## Xpc – DNA repair protein complementing XP-C cells homolog, Mus musculus

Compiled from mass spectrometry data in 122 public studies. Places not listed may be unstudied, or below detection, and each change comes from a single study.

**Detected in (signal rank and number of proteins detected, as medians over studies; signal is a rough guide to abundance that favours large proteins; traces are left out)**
- pelvis	rank 1200 of 6100 (1 study)
- femur	rank 1300 of 6200 (1 study)
- forearm bone	rank 1400 of 6400 (1 study)
- thymus	rank 1900 of 7800 (3 studies, 1500 to 4800)
- glomerular endothelial cells	rank 1500 of 4000 (1 study)
- liver endothelial cells	rank 1500 of 4100 (1 study)
- mesangial cells	rank 1400 of 3500 (1 study)
- CD8+ T cells	rank 2100 of 6700 (7 studies, 230 to 4700)
- glomeruli	rank 2600 of 9700 (1 study)
- preMegE bone marrow progenitors	rank 1700 of 4200 (1 study)
- liver sinusoidal endothelial cells	rank 2100 of 6500 (1 study)
- calvaria	rank 1900 of 4600 (1 study)
- preCFU-E bone marrow progenitors	rank 2100 of 4400 (1 study)
- T cells	rank 2500 of 6100 (1 study)
- naive CD8+ T cells	rank 2300 of 4700 (2 studies, 1900 to 2700)
- glomerulus	rank 2700 of 6200 (4 studies, 2300 to 3900)
- γδT17 cells	rank 2700 of 6100 (1 study)
- CD4+ T cells	rank 2900 of 7100 (3 studies, 2400 to 4100)
- MH22a cells	rank 2800 of 6300 (1 study)
- Hoxb8-FL cells	rank 1800 of 2600 (1 study)
- bone marrow inflammatory monocytes	rank 2900 of 6700 (1 study)
- NIH-3T3 cells	rank 2800 of 6200 (2 studies, 1800 to 3900)
- AML cells	rank 2700 of 5600 (1 study)
- naive CD4+ T cells	rank 2400 of 4200 (2 studies, 2300 to 2500)
- spleen B cells	rank 2900 of 5900 (2 studies)
- Th17 cells	rank 3000 of 6000 (1 study)
- blood progenitor cells	rank 3500 of 8300 (1 study)
- B cells	rank 3300 of 6800 (2 studies, 3100 to 3400)
- cortical GFP-negative cells	rank 2800 of 4700 (1 study)
- podocytes	rank 2400 of 3500 (1 study)
- kidney glomerulus	rank 3800 of 8800 (1 study)
- spermatogonia	rank 3200 of 5900 (2 studies, 2900 to 3500)
- hippocampal neurons	rank 3800 of 8000 (1 study)
- retina	rank 3300 of 6100 (5 studies, 2100 to 5400)
- embryonic stem cells	rank 3500 of 6600 (8 studies, middle half 2300 to 4300)
- activated CD4+ T cells	rank 3000 of 4800 (1 study)
- heart	rank 3200 of 5400 (2 studies, 3000 to 3300)
- hepatoma cells	rank 4100 of 8600 (1 study)
- Ba/F3 cells	rank 3100 of 4900 (1 study)
- spermatocytes	rank 3700 of 7000 (1 study)
- marginal zone B cells	rank 3100 of 4900 (1 study)
- splenic marginal zone B cells	rank 3100 of 4900 (1 study)
- kidney	rank 4000 of 7900 (5 studies, 2600 to 6100)
- hematopoietic progenitor cells	rank 3600 of 6600 (1 study)
- pluripotent stem cells	rank 3800 of 7000 (1 study)
- lung adenocarcinoma cells	rank 3500 of 5500 (1 study)
- activated B cells	rank 4200 of 7800 (2 studies, 4100 to 4300)
- hepatocytes	rank 4100 of 7700 (2 studies, 3100 to 5200)
- blood myeloid cells	rank 3700 of 6000 (1 study)
- mast cells	rank 3900 of 6600 (1 study)
- microglia	rank 4200 of 7400 (3 studies, 3300 to 4800)
- ovary	rank 4400 of 7900 (1 study)
- neural retina	rank 4000 of 6200 (2 studies, 3500 to 4500)
- IMG microglial cells	rank 4500 of 7700 (2 studies, 4100 to 5000)
- spinal cord macrophages	rank 4700 of 8400 (1 study)
- anterior presomitic mesoderm	rank 4600 of 7800 (1 study)
- colon epithelial cells	rank 4600 of 7700 (1 study)
- E0771 cells	rank 4100 of 6000 (1 study)
- primary neurons	rank 5100 of 9200 (1 study)
- somites	rank 4700 of 7800 (1 study)
- posterior presomitic mesoderm	rank 4900 of 7800 (1 study)
- Hepa 1-6 cells	rank 4900 of 7800 (1 study)
- liver	rank 4800 of 7300 (11 studies, middle half 3100 to 5100)
- lung	rank 4900 of 7400 (8 studies, middle half 4000 to 5000)
- Th2 cells	rank 4800 of 7200 (2 studies, 4600 to 4900)
- forebrain	rank 4900 of 7600 (1 study)
- intestinal epithelial cells	rank 5000 of 7300 (1 study)
- spleen	rank 5600 of 8700 (2 studies, 5500 to 5700)
- testis	rank 5900 of 8600 (1 study)

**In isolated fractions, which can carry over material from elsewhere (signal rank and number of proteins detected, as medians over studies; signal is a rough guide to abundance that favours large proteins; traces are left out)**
- embryonic stem cells, chromatin	rank 1500 of 7900 (1 study)
- pluripotent stem cells, chromatin	rank 1600 of 5600 (1 study)

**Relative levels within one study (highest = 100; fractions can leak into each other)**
- mesangial cells 100, glomerular endothelial cells 98, podocytes 24
- microglia 100, cultured microglia 3, BV-2 cells 1

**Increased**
- mouse Ba/F3 cells expressing FLT3-ITD with the insertion in the tyrosine kinase domain; quizartinib (24 h) vs untreated: 1.6x (n=4)
- mouse embryonic stem cell-derived gastruloids; 72 h vs 0 h: 1.6x (n=3)
- mouse macrophages in culture; Neisseria OMVs (50 µg/mL, 24 h) vs PBS: 2.2x (n=3)
- allograft tumors of mouse melanoma cells grown in C57BL/6 mice; Ndufs4 knockout vs non-targeting control: 1.4x (n=4)
- spleen of C57BL/6J mice; 4 weeks vs 1 week of age: 1.8x (n=10)

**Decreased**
- primary B cells from mouse lymph nodes; activated vs naive: 2.6x (n=3)
- CD19+ B cells sorted from lymph nodes of adult C57BL/6 mice; LPS and IL-4 (24 h) vs naive: 2x (n=3)
- B cells purified from lymph nodes of adult C57BL/6 mice; anti-CD40 (40 h) vs naive: 1.7x (n=3)
- B cells purified from lymph nodes of adult C57BL/6 mice; anti-CD40 + IL-4 (40 h) vs naive: 2.3x (n=3)
- B cells purified from lymph nodes of adult C57BL/6 mice; anti-IgM (40 h) vs naive: 4x (n=3)
- B cells purified from lymph nodes of adult C57BL/6 mice; anti-IgM + anti-CD40 (40 h) vs naive: 5.5x (n=3); this study has 2 more such comparisons
- primary CD4+ T cells from mice transduced with an empty vector; CD3/CD28 activation for 48 h vs non-stimulated, empty vector: 1.6x (n=4)
- CD8+ T cells from wild-type mice; CD3/CD28 stimulation for 48 h vs not stimulated, Foxk1 knockout: 2.7x (n=4)
- decellularized extracellular matrix of colon from mice; DSS colitis day 80 vs healthy: quantified only in healthy (n=5)
- mouse Hepa1-6 hepatoma cells; 6-AN/Cys@ZIF-8 (24 h) vs untreated: 2.3x (n=4)
- immortalized adult-derived mouse microglial (IMG) cells; LPS (24 h) vs untreated, in wild type cells: 1.5x (n=3)
- macrophages differentiated in culture from mouse Hoxb8 progenitors with M-CSF; poly(I:C) (10 µg/ml, 24 h) vs untrained: 1.6x (n=4)
- cultured primary mouse mast cells; IgE, IL-4 and IL-33 vs untreated: 1.6x (n=4)
- back skin of adult mice; imiquimod with vehicle gel vs vehicle gel only: 5.3x (n=6)
- sorted male germ cells from mouse testis; early pachytene vs zygotene spermatocytes: 1.6x (n=3)

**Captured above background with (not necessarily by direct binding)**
- mitotic lysate pellet of metaphase-arrested mouse E14Tg2a embryonic stem cells; flow-sorted mitotic chromosomes vs mitotic lysate pellet: 4.2x (n=3)

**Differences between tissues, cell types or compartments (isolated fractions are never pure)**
- Mus musculus liver; pericentric heterochromatin vs whole nuclei, liver: 52x higher (n=3)
- Mus musculus nuclear extract; lung vs liver, ZT7: 1.6x lower (n=3)
- mouse neural stem cells; nucleus vs whole cell input: 8.7x higher (n=4)
- Mus musculus; podocytes vs endothelial cells: 3x lower (n=5)

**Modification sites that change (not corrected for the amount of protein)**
- S101 phosphorylation (P51612): mouse Ba/F3 pro-B cells expressing JAK2; ruxolitinib and EPO vs EPO alone, wild-type JAK2: 2.3x higher (n=4)
- S347 phosphorylation (P51612): mouse 3T3-L1 adipocytes differentiated in culture; chronic insulin vs untreated, both insulin-stimulated: 2.9x lower (n=4)
- S349 phosphorylation (P51612): mouse Ba/F3 pro-B cells expressing JAK2 V617F; Ybx1 shRNA knockdown vs non-targeting shRNA: 1.7x higher (n=4)
- S349 phosphorylation (P51612): ULK1/ULK2 double knockout mouse embryonic fibroblasts; HBSS starvation (1 h) vs fed DMEM, in ULK1-re-expressing cells: 1.6x higher (n=5)
- S395 and/or S397 phosphorylation (P51612): mouse Ba/F3 pro-B cells expressing JAK2; JAK2 V617F vs wild-type JAK2, both untreated: quantified only in V617F untreated (n=4)
- S395 and/or S397 phosphorylation (P51612): mouse Ba/F3 pro-B cells expressing JAK2; EPO vs untreated, wild-type JAK2: quantified only in WT EPO (n=4)
- S395 and/or S397 phosphorylation (P51612): hippocampus of adult male C57BL/6N mice; pilocarpine-induced status epilepticus vs mock treatment, both 4 h after, diazepam given to both: 1.7x lower (n=4)
- S395 and/or S397 phosphorylation (P51612): quiescent primary lung fibroblasts from mice, grown to confluence in culture; 32 °C vs 37 °C, both in 350 mOsm/l medium: 1.5x lower (n=2)
- S875 phosphorylation (P51612): mouse Ba/F3 pro-B cells expressing JAK2; JAK2 V617F vs wild-type JAK2, both untreated: 2.4x higher (n=4)
- S875 phosphorylation (P51612): mouse Ba/F3 pro-B cells expressing JAK2; EPO vs untreated, wild-type JAK2: 2x higher (n=4)
- S875 and/or S876 phosphorylation (P51612): mouse 3T3-L1 adipocytes differentiated in culture; chronic insulin vs untreated, both insulin-stimulated: 2.1x lower (n=4)
- S875 and/or S876 phosphorylation (P51612): hearts of 15-week-old male FVB mice; ErbB2 knock-in with ERRα knockout vs wild type: 1.8x lower (n=5)
- S876 phosphorylation (P51612): mouse Ba/F3 pro-B cells expressing JAK2; JAK2 V617F vs wild-type JAK2, both untreated: 2.5x higher (n=4)
- S876 phosphorylation (P51612): mouse Ba/F3 pro-B cells expressing JAK2; EPO vs untreated, wild-type JAK2: 2.1x higher (n=4)
- S93 phosphorylation (P51612): 3T3-L1 adipocytes differentiated in culture from fibroblasts; BCNU and auranofin (2 h) vs untreated, both without insulin: 3.3x lower (n=4)
- S93 phosphorylation (P51612): mouse 3T3-L1 adipocytes differentiated in culture; chronic insulin vs untreated, both insulin-stimulated: 1.7x lower (n=4)
- S93 phosphorylation (P51612): mouse Ba/F3 cells expressing FLT3-ITD with the insertion in the juxtamembrane domain; quizartinib (24 h) vs untreated: 1.8x higher (n=4)